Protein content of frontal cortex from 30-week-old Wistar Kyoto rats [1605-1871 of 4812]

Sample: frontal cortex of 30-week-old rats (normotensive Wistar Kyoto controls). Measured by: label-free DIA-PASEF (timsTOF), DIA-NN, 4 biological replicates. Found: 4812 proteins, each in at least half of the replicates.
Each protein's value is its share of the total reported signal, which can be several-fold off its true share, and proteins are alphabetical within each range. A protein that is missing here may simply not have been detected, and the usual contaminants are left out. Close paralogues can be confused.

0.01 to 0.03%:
symbol	name
Abca1	ATP binding cassette subfamily A member 1
Acsf3	Acyl-CoA synthetase family member 3
Agpat5	Isoform of G3V965, 1-acylglycerol-3-phosphate O-acyltransferase 5
Aip	AH receptor-interacting protein
Akt1s1	AKT1 substrate 1
Ankfy1	Isoform of D4A1J6, Ankyrin repeat and FYVE domain containing 1
Anxa4	Annexin A4
Ap3b1	AP-3 complex subunit beta
Arpc5	Actin-related protein 2/3 complex subunit 5
Atad3a	ATPase family AAA domain-containing protein 3A
Brk1	BRICK1 subunit of SCAR/WAVE actin nucleating complex
Cacna1e	Voltage-dependent R-type calcium channel subunit alpha-1E
Calcoco1	Calcium-binding and coiled-coil domain-containing protein 1
Ccdc124	Coiled-coil domain containing 124
Cisd2	CDGSH iron-sulfur domain-containing protein 2
Cit	Citron rho-interacting kinase
Clstn1	Calsyntenin-1
Clu	Clusterin
Cmas	N-acylneuraminate cytidylyltransferase
Coro2b	Coronin
Cpne1	Copine-1
Cpt2	Carnitine O-palmitoyltransferase 2, mitochondrial
Crat	Carnitine O-acetyltransferase
Crtac1	Isoform of F1LQP7, Cartilage acidic protein 1
Crtc1	CREB-regulated transcription coactivator 1
Cryl1	Lambda-crystallin homolog
Csad	Cysteine sulfinic acid decarboxylase
Ctnna2	Catenin alpha 2
Ctnnb1	Catenin beta-1
Ctnnd1	Catenin delta 1
Dctn4	Dynactin subunit 4
Decr1	2,4-dienoyl-CoA reductase [(3E)-enoyl-CoA-producing], mitochondrial
Dnaja3	DnaJ heat shock protein family (Hsp40) member A3
Dtna	Isoform of A0A8I5ZQM2, Dystrobrevin
Dync1i2	Cytoplasmic dynein 1 intermediate chain 2
Dync1li2	Cytoplasmic dynein 1 light intermediate chain 2
Eif2s1	Eukaryotic translation initiation factor 2 subunit 1
Eif2s3	Eukaryotic translation initiation factor 2 subunit 3, X-linked
Eif4g1	Isoform of M0RD03, Eukaryotic translation initiation factor 4 gamma, 1
Epha4	receptor protein-tyrosine kinase
Epn2	Epsin-2
Fermt2	Isoform of A0A8I5ZZ14, FERM domain containing kindlin 2
Fkbp1b	Peptidyl-prolyl cis-trans isomerase FKBP1B
Fkbp8	Peptidyl-prolyl cis-trans isomerase FKBP8
Fmr1	Fragile X messenger ribonucleoprotein 1
G3bp1	G3BP stress granule assembly factor 1
Gcdh	Glutaryl-CoA dehydrogenase
Gfm1	Elongation factor G, mitochondrial
Gja1	Gap junction alpha-1 protein
Gpsm1	G-protein-signaling modulator 1
Hddc2	5'-deoxynucleotidase HDDC2
Hsd17b12	Very-long-chain 3-oxoacyl-CoA reductase
Hsdl2	Hydroxysteroid dehydrogenase-like protein 2
Iba57	Iron-sulfur cluster assembly factor IBA57
Inf2	Inverted formin 2
Inpp4a	Inositol polyphosphate-4-phosphatase type I A
Itpr1	Inositol 1,4,5-trisphosphate-gated calcium channel ITPR1
Lgi3	Leucine-rich repeat LGI family, member 3
Macrod2	Mono-ADP ribosylhydrolase 2
Magi1	Membrane-associated guanylate kinase, WW and PDZ domain-containing protein 1
Magoh	Protein mago nashi homolog
Map1s	Microtubule-associated protein 1S
Map7d2	MAP7 domain-containing protein 2
Mapk9	Mitogen-activated protein kinase 9
Mark2	Serine/threonine-protein kinase MARK2
Mccc2	Methylcrotonoyl-CoA carboxylase beta chain, mitochondrial
Mcts1	Malignant T-cell-amplified sequence 1
Mcu	Isoform of A0A0G2K059, Calcium uniporter protein
Micu3	Calcium uptake protein 3, mitochondrial
Msra	Mitochondrial peptide methionine sulfoxide reductase
Myadm	Myeloid-associated differentiation marker
Nadk2	NAD kinase 2, mitochondrial
Nampt	Nicotinamide phosphoribosyltransferase
Ndufa11	NADH dehydrogenase [ubiquinone] 1 alpha subcomplex subunit 11
Ndufa7	Isoform of Q5HZW5, NADH dehydrogenase [ubiquinone] 1 alpha subcomplex subunit 7
Ndufs8	NADH dehydrogenase [ubiquinone] iron-sulfur protein 8, mitochondrial
Nefh	Neurofilament heavy polypeptide
Nenf	Neudesin
Nnt	Isoform of Q5BJZ3, proton-translocating NAD(P)(+) transhydrogenase
Nploc4	Nuclear protein localization protein 4 homolog
Nrxn1	Neurexin-1
Nt5dc3	5'-nucleotidase domain containing 3
Nup85	Nuclear pore complex protein Nup85
Osbpl8	Oxysterol-binding protein
P2rx7	P2X purinoceptor 7
Paics	Bifunctional phosphoribosylaminoimidazole carboxylase/phosphoribosylaminoimidazole succinocarboxamide synthetase
Pam	Peptidylglycine alpha-amidating monooxygenase
Pcbd2	Isoform of Q5BJT4, 4a-hydroxytetrahydrobiopterin dehydratase
Pcyt1a	Choline-phosphate cytidylyltransferase A
Pdcd5	Programmed cell death 5
Pfdn1	Isoform of D3ZX38, Prefoldin subunit 1
Pgs1	Isoform of D4A5W8, CDP-diacylglycerol--glycerol-3-phosphate 3-phosphatidyltransferase
Pmm1	Phosphomannomutase
Ppp1r3f	Protein phosphatase 1 regulatory subunit 3F
Ppp6c	Serine/threonine-protein phosphatase 6 catalytic subunit
Prpf19	Pre-mRNA-processing factor 19
Psma2	Proteasome subunit alpha type-2
Psmd12	Isoform of Q5XIC6, Proteasome 26S subunit, non-ATPase 12
Psmd9	26S proteasome non-ATPase regulatory subunit 9
Ptpra	Receptor-type tyrosine-protein phosphatase alpha
Ptprn2	Receptor-type tyrosine-protein phosphatase N2
Rab5b	Isoform of A1L1J8, RAB5B, member RAS oncogene family
Rab6b	RAB6B, member RAS oncogene family
Rdh14	Retinol dehydrogenase 14
Ric8a	Chaperone Ric-8A
Rilpl1	RILP-like protein 1
Rpl18a	Large ribosomal subunit protein eL20
Rpl35a	Large ribosomal subunit protein eL33
Rpl37a	Large ribosomal subunit protein eL43
Rpl38	Large ribosomal subunit protein eL38
Rplp1	Large ribosomal subunit protein P1
Rpn1	Dolichyl-diphosphooligosaccharide--protein glycosyltransferase subunit 1
Set	Protein SET
Sgtb	Small glutamine-rich tetratricopeptide repeat-containing protein beta
Sh3bgrl1	SH3 domain binding glutamate-rich protein like
Shfl	Shiftless antiviral inhibitor of ribosomal frameshifting protein homolog
Shmt2	Serine hydroxymethyltransferase
Snrnp70	U1 small nuclear ribonucleoprotein 70 kDa
Snx4	Sorting nexin 4
Snx5	Sorting nexin-5
Sort1	Sortilin
Srp54	Signal recognition particle subunit SRP54
Stmn2	Stathmin-2
Syt12	Synaptotagmin-12
Syt2	Synaptotagmin-2
Tenm4	Isoform of A0A8I6A180, Teneurin transmembrane protein 4
Timm10	Mitochondrial import inner membrane translocase subunit Tim10
Timm44	Mitochondrial import inner membrane translocase subunit TIM44
Timm50	Mitochondrial import inner membrane translocase subunit TIM50
Tmed7	Transmembrane emp24 domain-containing protein 7
Tmem132a	Transmembrane protein 132A
Tmod2	Tropomodulin-2
Tmx4	Isoform of G3V912, Thioredoxin-related transmembrane protein 4
Tnik	TRAF2 and NCK interacting kinase
Tpd52l2	Tumor protein D54
Tsc22d1	TSC22 domain family protein 1
Ttc9c	Tetratricopeptide repeat protein 9C
Uba3	NEDD8-activating enzyme E1 catalytic subunit
Uso1	General vesicular transport factor p115
Usp47	Isoform of F1MAA1, Ubiquitin carboxyl-terminal hydrolase 47
Vps28	Vacuolar protein sorting-associated protein 28 homolog
Vta1	Vesicle trafficking 1
Wdr47	WD repeat domain 47

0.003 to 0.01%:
gene	protein
Acads	Short-chain specific acyl-CoA dehydrogenase, mitochondrial
Acbd6	Acyl-CoA-binding domain-containing protein 6
Acp6	Acid phosphatase 6, lysophosphatidic
Adcy1	Adenylate cyclase type 1
Agap2	Arf-GAP with GTPase, ANK repeat and PH domain-containing protein 2
Ak3	GTP:AMP phosphotransferase AK3, mitochondrial
Ap3s2	Adaptor related protein complex 3 subunit sigma 2
Arcn1	Coatomer subunit delta
Arhgap5	Rho GTPase activating protein 5
Arsb	Arylsulfatase B
Asns	Asparagine synthetase [glutamine-hydrolyzing]
Atad1	Outer mitochondrial transmembrane helix translocase
Atat1	Alpha-tubulin N-acetyltransferase 1
Atg2b	Isoform of F1MAF8, Autophagy related 2B
Bcas1	Breast carcinoma-amplified sequence 1 homolog
Bsdc1	BSD domain containing 1
C19h1orf198	Similar to RIKEN cDNA 2310022B05
Cacng3	Voltage-dependent calcium channel gamma-3 subunit
Cdipt	CDP-diacylglycerol--inositol 3-phosphatidyltransferase
Cdv3	Protein CDV3 homolog
Celf1	CUGBP Elav-like family member 1
Clvs2	Clavesin-2
Cnbp	CCHC-type zinc finger nucleic acid binding protein
Copa	Coatomer subunit alpha
Cops6	COP9 signalosome complex subunit 6
Csnk1d	Casein kinase I isoform delta
Cul1	Isoform of A0A8I5Y0H0, Cullin 1
Cyp46a1	Cytochrome P450, family 46, subfamily a, polypeptide 1
Dars2	Aspartate--tRNA ligase, mitochondrial
Dcakd	Dephospho-CoA kinase domain-containing protein
Ddb1	DNA damage-binding protein 1
Ddhd2	DDHD domain containing 2
Dnajc7	DnaJ heat shock protein family (Hsp40) member C7
Drg2	Developmentally regulated GTP binding protein 2
Eef1e1	Eukaryotic translation elongation factor 1 epsilon 1
Eif3b	Eukaryotic translation initiation factor 3 subunit B
Eif4g2	Eukaryotic translation initiation factor 4, gamma 2
Eif5	Eukaryotic translation initiation factor 5
Elp1	Elongator complex protein 1
Eml2	Echinoderm microtubule-associated protein-like 2
Exoc3	Exocyst complex component 3
Farsb	Phenylalanine--tRNA ligase beta subunit
Fbxl16	F-box/LRR-repeat protein 16
Fdft1	Squalene synthase
Fn3krp	protein-ribulosamine 3-kinase
Gart	Trifunctional purine biosynthetic protein adenosine-3
Gatm	Glycine amidinotransferase, mitochondrial
Gde1	Glycerophosphodiester phosphodiesterase 1
Glrx2	Glutaredoxin-2, mitochondrial
Gmps	GMP synthase [glutamine-hydrolyzing]
Gsk3b	Glycogen synthase kinase-3 beta
Guk1	guanylate kinase
Hmgcl	Hydroxymethylglutaryl-CoA lyase, mitochondrial
Hnrnpa0	Heterogeneous nuclear ribonucleoprotein A0
Htt	Huntingtin
Isoc1	Isochorismatase domain-containing protein 1
Ist1	IST1 homolog
Itpa	Inosine triphosphate pyrophosphatase
Kcnn2	Small conductance calcium-activated potassium channel protein 2
Kyat3	Kynurenine--oxoglutarate transaminase 3
Lin7b	Protein lin-7 homolog B
Lin7c	Protein lin-7 homolog C
Mapk8ip3	C-Jun-amino-terminal kinase-interacting protein 3
Mb21d2	Mab-21 domain containing 2
Mccc1	Methylcrotonoyl-CoA carboxylase subunit alpha, mitochondrial
Mlst8	Target of rapamycin complex subunit LST8
Mmgt1	ER membrane protein complex subunit 5
Mras	Ras-related protein M-Ras
Msmo1	Methylsterol monooxygenase 1
Mta1	Metastasis-associated protein MTA1
Mug1	Murinoglobulin-1
Mvp	Major vault protein
Nedd4l	Isoform of A0A8I6AEH7, HECT-type E3 ubiquitin transferase
Niban2	Protein Niban 2
Nme3	Nucleoside diphosphate kinase
Nptxr	Neuronal pentraxin receptor
Nt5c2	Cytosolic purine 5'-nucleotidase
Pcbp2	Isoform of Q6AYU2, Poly(rC) binding protein 2
Pcsk2	Neuroendocrine convertase 2
Pdk3	Protein-serine/threonine kinase
Pitpnc1	Isoform of A0A8I6A182, Phosphatidylinositol transfer protein, cytoplasmic 1
Pkia	cAMP-dependent protein kinase inhibitor alpha
Plaa	Phospholipase A-2-activating protein
Ppip5k1	Inositol hexakisphosphate and diphosphoinositol-pentakisphosphate kinase 1
Ppp1r12a	Protein phosphatase 1 regulatory subunit 12A
Ppp1r2	Protein phosphatase inhibitor 2
Ppp6r2	Protein phosphatase 6, regulatory subunit 2
Prxl2b	Prostamide/prostaglandin F synthase
Psmb5	Proteasome subunit beta type-5
Psme2	Proteasome activator complex subunit 2
Ptgfrn	Prostaglandin F2 receptor negative regulator
Rabep1	Rab GTPase-binding effector protein 1
Rabggta	Geranylgeranyl transferase type-2 subunit alpha
Rasgrf1	Ras-specific guanine nucleotide-releasing factor 1
Rcn1	Reticulocalbin 1
Rfk	Isoform of F7FDV5, riboflavin kinase
Rlbp1	Retinaldehyde binding protein 1
Scfd2	Isoform of Q5U2R9, Sec1 family domain containing 2
Scg5	Neuroendocrine protein 7B2
Sec11a	Signal peptidase complex catalytic subunit SEC11A
Sec23ip	SEC23 interacting protein
Sec24b	Isoform of D3ZW15, SEC24 homolog B, COPII coat complex component
Shc2	SHC-transforming protein 2
Smap2	Small ArfGAP2
Snrpf	Sm protein F
Sntb1	Isoform of D3ZWC6, Syntrophin, beta 1
Spcs2	Signal peptidase complex subunit 2
Sptb	Spectrin beta chain
Ssr1	Translocon-associated protein subunit alpha
Surf1	Isoform of Q9QXU2, Surfeit locus protein 4
Tagln2	Transgelin-2
Tbc1d10b	TBC1 domain family, member 10b
Tfg	Trafficking from ER to golgi regulator
Tmem30a	Cell cycle control protein 50A
Tmx2	Thioredoxin-related transmembrane protein 2
Tsnax	Translin-associated protein X
Twf1	Twinfilin-1
Ube2k	Isoform of A0A8I6A356, Ubiquitin-conjugating enzyme E2K
Uggt1	UDP-glucose:glycoprotein glucosyltransferase 1
Vps51	Vacuolar protein sorting-associated protein 51 homolog
Wdr77	Methylosome protein WDR77
Wipf2	WAS/WASL interacting protein family, member 2
Xpo1	Exportin-1
Znrd2	Isoform of D3ZG88, Zinc ribbon domain containing 2